**Subtilisin-like protease SBT1.3 (SBT1.3) in Arabidopsis thaliana**

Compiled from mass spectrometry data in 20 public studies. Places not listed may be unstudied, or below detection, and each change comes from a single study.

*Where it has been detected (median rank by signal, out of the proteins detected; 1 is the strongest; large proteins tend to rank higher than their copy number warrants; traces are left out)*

• embryo: no. 610 of 1900 (1 study)
• seedling: no. 2600 of 5600 (6 studies, 980 to 3500)
• seed: no. 3400 of 7800 (1 study)
• shoot: no. 3200 of 6000 (3 studies, 2400 to 3300)
• whole plant: no. 3400 of 6500 (3 studies, 3200 to 4000)

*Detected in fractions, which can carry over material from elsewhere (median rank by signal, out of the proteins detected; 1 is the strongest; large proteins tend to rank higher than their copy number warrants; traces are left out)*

• inflorescence, nuclei-enriched extract: no. 41 of 3200 (1 study)
• rosette, apoplast: no. 210 of 820 (1 study)
• leaf, cell wall: no. 590 of 2300 (1 study)

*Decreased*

• imbibed (48 h) vs after-ripened seeds, monosomal fraction, in seeds of Arabidopsis thaliana accession Cvi-0: 4.2× (n=3)
• Cvi-0 vs Col-0, imbibed seeds, monosomal fraction, in seeds of Arabidopsis thaliana accession Cvi-0 vs seeds of Arabidopsis thaliana accession Col-0: 7× (n=3)
• Cvi-0 vs Col-0, imbibed seeds, polysomal fraction, in seeds of Arabidopsis thaliana accession Cvi-0 vs seeds of Arabidopsis thaliana accession Col-0: 11× (n=3)
• nitrogen starvation vs control with nitrogen, in atg5 knockout, in Arabidopsis thaliana plants: 15× (n=4)
• nitrogen starvation vs control with nitrogen, in atg7 knockout, in Arabidopsis thaliana plants: 7.1× (n=4)
• nitrogen starvation vs control with nitrogen, in atg8 nine-gene mutant, in Arabidopsis thaliana plants: 1.8× (n=4)

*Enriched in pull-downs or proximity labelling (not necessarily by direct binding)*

• SPL-GFP anti-GFP pull-down vs input, in anti-GFP pull-downs from nuclear extracts of induced inflorescences of Arabidopsis thaliana pSPL:SPL-GFP pAP1:AP1-GR ap1 cal plants at 9 days after induction vs nuclear extracts of induced inflorescences of Arabidopsis thaliana pSPL:SPL-GFP pAP1:AP1-GR ap1 cal plants at 9 days after induction: 5.2× (n=4)
• AtGRP7 RNA bait pull-down vs empty beads, in AtGRP7 RNA-bait pull-downs from nuclear protein extract of Arabidopsis thaliana seedlings vs empty-bead pull-downs from nuclear protein extract of Arabidopsis thaliana seedlings: 8.3× (n=4)
• pri-miR159a stem-loop RNA pull-down vs empty beads, in streptavidin bead pull-downs of nucleoplasmic extracts from aerial parts of 14-day-old Arabidopsis thaliana Col-0 plants: 7.6× (n=4)